Proteome changes after doxycycline-induced EWSR1-ERG knockdown in human CHLA-25 Ewing sarcoma cells

CHLA-25 is a Ewing sarcoma line driven by the less common EWSR1-ERG fusion, a chimeric transcription factor closely related to EWSR1-FLI1. The cells carry a doxycycline-inducible shRNA against the fusion and were treated with doxycycline for 96 hours, then compared with untreated cells. Whole-cell lysates were analysed by label-free data-independent acquisition.

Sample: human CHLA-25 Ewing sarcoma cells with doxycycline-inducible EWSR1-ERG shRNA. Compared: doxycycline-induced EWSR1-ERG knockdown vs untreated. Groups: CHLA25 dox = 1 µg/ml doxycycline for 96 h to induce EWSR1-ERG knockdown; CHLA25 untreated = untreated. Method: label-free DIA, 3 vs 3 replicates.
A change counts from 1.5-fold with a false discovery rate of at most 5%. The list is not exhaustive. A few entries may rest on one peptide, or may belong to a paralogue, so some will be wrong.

Of 4737 proteins compared, 133 were higher and 256 lower in “CHLA25 dox” than in “CHLA25 untreated”.

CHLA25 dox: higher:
- CAMKV: 10x
- RBM45: 7.1x
- INA: 4.9x
- HMOX1: 4.4x
- SELENBP1: 4.4x
- GAP43: 4.2x
- TXNRD2: 4.1x
- CD82: 4x
- CKMT1A: 3.9x
- HPCA: 3.7x
- CAVIN1: 3.2x
- PCBD1: 2.7x
- RNF170: 2.7x
- NEFL: 2.7x
- ZC2HC1A: 2.7x
- LEPROT: 2.6x
- ZYX: 2.4x
- DGKA: 2.3x
- NDRG1: 2.3x
- ARRB1: 2.2x
- RTKN: 2.2x
- NEFM: 2.2x
- FKBP9: 2.2x
- PRND: 2.2x
- MANF: 2.2x
- TIGAR: 2.1x
- SLC38A1: 2.1x
- NFIA: 2x
- SYP: 2x
- ECI1: 2x
- EPHX1: 2x
- NOVA2: 2x
- LIMCH1: 2x
- TMEM63A: 2x
- GSN: 2x
- QPRT: 2x
- UQCR10: 2x
- H1-4: 1.9x
- TRHDE: 1.9x
- SUPT5H: 1.9x
- SERPINB6: 1.9x
- SLC44A2: 1.9x
- LGMN: 1.9x
- MXRA7: 1.9x
- SYNGR2: 1.9x
- TMT1A: 1.9x
- MAP1B: 1.9x
- GAS2: 1.9x
- AP3B2: 1.9x
- MAN2A1: 1.9x
- RRAS: 1.9x
- DNM1: 1.8x
- FZD1: 1.8x
- AHCYL2: 1.8x
- ALDH1A1: 1.8x
- FDXR: 1.8x
- TTYH3: 1.8x
- PNPLA6: 1.8x
- RASSF2: 1.7x
- DPY19L1: 1.7x
- SCML2: 1.7x
- EPHA3: 1.7x
- REEP5: 1.7x
- SPR: 1.7x
- SEPTIN2: 1.7x
- VCL: 1.7x
- GBP2: 1.7x
- SLC25A24: 1.7x
- MYCBP2: 1.7x
- SLC67A1: 1.7x
- H1-0: 1.7x
- HAGH: 1.7x
- MAPRE3: 1.7x
- CYP4F22: 1.7x
- DLG2: 1.7x
- RIOK1: 1.7x
- PGM2L1: 1.7x
- MVP: 1.7x
- B3GAT3: 1.7x
- ABAT: 1.7x
- DHRS1: 1.6x
- PCDHGC4: 1.6x
- NQO1: 1.6x
- DPYSL3: 1.6x
- TTC28: 1.6x
- TAPBP: 1.6x
- WDFY4: 1.6x
- AHNAK: 1.6x
- ADA: 1.6x
- SMAD2: 1.6x
- MICAL1: 1.6x
- TGOLN2: 1.6x
- RPL36A: 1.6x
- DUOX1: 1.6x
- TOR1B: 1.6x
- SCN7A: 1.6x
- ZFYVE1: 1.6x
- FBXW2: 1.6x
- CALCOCO1: 1.6x
- MT-ND3: 1.6x
- DYNLL2: 1.6x
- TMED1: 1.6x
- CHD3: 1.6x
- GPC6: 1.6x
- SYT1: 1.6x
- STARD7: 1.6x
- WAPL: 1.6x
- RMND1: 1.6x
- SAMHD1: 1.6x
- FNDC3A: 1.6x
- CDKN2A: 1.6x
- BCAT2: 1.6x
- ALDH1L1: 1.5x
- ARHGAP4: 1.5x
- SPTBN2: 1.5x
- SPNS1: 1.5x
- SYN1: 1.5x
- ETHE1: 1.5x
- CDC37L1: 1.5x
- NT5DC2: 1.5x
- STARD3NL: 1.5x
- CDK4: 1.5x
- TMEM164: 1.5x
- ATP5PB: 1.5x
- ARHGAP25: 1.5x
- MAST3: 1.5x
- HK1: 1.5x
- MOV10: 1.5x
- ADGRG2: 1.5x
- SSBP3: 1.5x
- MRPL30: 1.5x
- XRN1: 1.5x
- PPP3CA: 1.5x

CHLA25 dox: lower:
- JPT2: 6.1x
- DPY30: 4x
- ERGIC3: 3.8x
- CD99L2: 3.6x
- MACO1: 3.4x
- DCLK1: 3.4x
- UBN1: 3.4x
- CFAP74: 3.3x
- ELN: 3.3x
- ALCAM: 3x
- PATJ: 2.9x
- TACC3: 2.9x
- BLTP2: 2.8x
- NEMP1: 2.8x
- DPF3: 2.8x
- SERPINA5: 2.8x
- THNSL1: 2.8x
- PPFIA3: 2.7x
- NCOR2: 2.7x
- HEXIM2: 2.7x
- HMGCS1: 2.7x
- HOXC11: 2.7x
- TRIR: 2.7x
- SLC39A14: 2.7x
- GSTT1: 2.6x
- FLYWCH2: 2.6x
- SLAIN2: 2.6x
- ZMYND11: 2.6x
- CYB5R3: 2.5x
- CGGBP1: 2.5x
- CEP350: 2.5x
- PCLO: 2.5x
- THG1L: 2.5x
- CNTRL: 2.5x
- STX16: 2.5x
- A1BG: 2.5x
- GINS3: 2.5x
- CLIC4: 2.5x
- ITPR1: 2.4x
- BCL11B: 2.4x
- ZFAND5: 2.4x
- RNF138: 2.4x
- IL1RAP: 2.4x
- ICAM1: 2.3x
- PROS1: 2.3x
- RACGAP1: 2.3x
- KCT2: 2.3x
- AKR1B10: 2.3x
- MRPL9: 2.3x
- DNAJC12: 2.3x
- FADS2: 2.3x
- LZIC: 2.3x
- IARS2: 2.2x
- DCAF8: 2.2x
- SGTB: 2.2x
- AMER2: 2.2x
- DUT: 2.2x
- TPX2: 2.2x
- SLC20A2: 2.2x
- COMMD1: 2.2x
- LIMD2: 2.2x
- CEBPB: 2.1x
- ENY2: 2.1x
- NCOA6: 2.1x
- FARP2: 2.1x
- CKAP2: 2.1x
- USP32: 2.1x
- CES4A: 2.1x
- SET: 2.1x
- FADS1: 2.1x
- IRGQ: 2.1x
- CDC23: 2.1x
- ACOX1: 2.1x
- DNAJC9: 2.1x
- SCD: 2.1x
- HSPG2: 2.1x
- UBE2C: 2x
- COL1A2: 2x
- DDI2: 2x
- KIFC1: 2x
- NUDCD2: 2x
- PHAX: 2x
- XRCC1: 2x
- IGSF8: 2x
- COL1A1: 2x
- TPT1: 2x
- HIRIP3: 2x
- COL6A3: 2x
- GINS4: 2x
- PADI2: 2x
- CWC15: 2x
- ARPP19: 2x
- UBE2D3: 1.9x
- PREPL: 1.9x
- C11orf98: 1.9x
- COL2A1: 1.9x
- KIF5B: 1.9x
- COL3A1: 1.9x
- IGFBP2: 1.9x
- CEP170B: 1.9x
- ACADM: 1.9x
- RPS6KA4: 1.9x
- PGM2: 1.9x
- PCLAF: 1.9x
- GLTP: 1.9x
- MARF1: 1.9x
- QKI: 1.9x
- NFE2L2: 1.9x
- FSCN1: 1.9x
- FABP5: 1.8x
- SULT2B1: 1.8x
- CTDSPL2: 1.8x
- RAP2A: 1.8x
- C8orf33: 1.8x
- SLC25A22: 1.8x
- RB1: 1.8x
- F9: 1.8x
- TK1: 1.8x
- SART3: 1.8x
- AS3MT: 1.8x
- KBTBD11: 1.8x
- SORBS2: 1.8x
- KHSRP: 1.8x
- OIP5: 1.8x
- PPP1R16B: 1.8x
- UBE2Z: 1.8x
- EPB41: 1.8x
- SQLE: 1.8x
- KIF4A: 1.8x
- LRATD2: 1.8x
- GNA13: 1.8x
- ACYP1: 1.7x
- CWC27: 1.7x
- MOGS: 1.7x
- PDE6D: 1.7x
- KIF11: 1.7x
- UBE2T: 1.7x
- DHFR: 1.7x
- GTF2A2: 1.7x
- UBE2A: 1.7x
- TBC1D10B: 1.7x
- DDX5: 1.7x
- FDFT1: 1.7x
- RHOB: 1.7x
- POLA2: 1.7x
- EIF1AX: 1.7x
- PXN: 1.7x
- MKI67: 1.7x
- SLC1A4: 1.7x
- RAC2: 1.7x
- CDCA5: 1.7x
- UBE2G1: 1.7x
- PCNA: 1.7x
- RPRD1B: 1.7x
- WNT5A: 1.7x
- SLC9B2: 1.7x
- PTPRF: 1.7x
- DYSF: 1.7x
- MCM3: 1.7x
- MCM2: 1.7x
- NAA10: 1.7x
- PLK1: 1.7x
- GNB1L: 1.7x
- NEO1: 1.7x
- XPNPEP3: 1.7x
- CSRP1: 1.7x
- NOP2: 1.7x
- ATG4C: 1.7x
- DHCR7: 1.7x
- ERCC6L: 1.7x
- STRAP: 1.6x
- PNMA2: 1.6x
- KIT: 1.6x
- IFT27: 1.6x
- TRIM16: 1.6x
- SNRPB: 1.6x
- MCM6: 1.6x
- MAGED1: 1.6x
- XRCC4: 1.6x
- TXNDC5: 1.6x
- DOCK8: 1.6x
- SLC16A1: 1.6x
- CHD9: 1.6x
- FLRT2: 1.6x
- DNAJA2: 1.6x
- MCM7: 1.6x
- RBM3: 1.6x
- DNAJC2: 1.6x
- ANTXR1: 1.6x
- MCM4: 1.6x
- XXYLT1: 1.6x
- CHAF1B: 1.6x
- ELAVL1: 1.6x
- TGFB1: 1.6x
- MCMBP: 1.6x
- ABI2: 1.6x
- OTUD5: 1.6x
- DEGS1: 1.6x
- BSG: 1.6x
- SNRPC: 1.6x
- HTATSF1: 1.6x
- SCYL2: 1.6x
- BLOC1S6: 1.6x
- PTPRB: 1.6x
- CHEK1: 1.6x
- PAWR: 1.6x
- CFDP1: 1.6x
- CD46: 1.6x
- MSMO1: 1.6x
- GGCX: 1.6x
- USP48: 1.6x
- GLUL: 1.6x
- PPP4R2: 1.6x
- WDR54: 1.6x
- MGMT: 1.6x
- CTBP1: 1.6x
- CSTF3: 1.6x
- SMPD1: 1.6x
- SAAL1: 1.6x
- ADI1: 1.6x
- DAPK1: 1.5x
- PRC1: 1.5x
- CTNND1: 1.5x
- NCAM2: 1.5x
- SAMD1: 1.5x
- ACAT2: 1.5x
- GXYLT1: 1.5x
- MCM5: 1.5x
- KCTD12: 1.5x
- MAP7D3: 1.5x
- CDK2: 1.5x
- OBI1: 1.5x
- SNAPIN: 1.5x
- TNKS1BP1: 1.5x
- SUPT6H: 1.5x
- TCF25: 1.5x
- HSD17B7: 1.5x
- CEP290: 1.5x
- PRXL2B: 1.5x
- SDF2L1: 1.5x
- GHITM: 1.5x
- ALKBH5: 1.5x
- AURKB: 1.5x
- CENPK: 1.5x
- FADD: 1.5x
- PRIM2: 1.5x
- NAA15: 1.5x
- RNF40: 1.5x
- ERLIN2: 1.5x
- MFAP1: 1.5x
- FBLN1: 1.5x
- PAIP1: 1.5x
- NAA50: 1.5x
- MICAL3: 1.5x
- PFKP: 1.5x
- NSD2: 1.5x

In this line, neuronal proteins (INA, GAP43, NEFL, NEFM, SYP, CAMKV, hippocalcin) rise after knockdown, together with stress-responsive HMOX1, NDRG1 and TIGAR. Falling proteins include the mitotic regulator TACC3, the cholesterol synthesis enzymes HMGCS1 and DHCR7, and ALCAM. Responses to fusion knockdown differ between Ewing sarcoma lines, so this pattern may be specific to this line.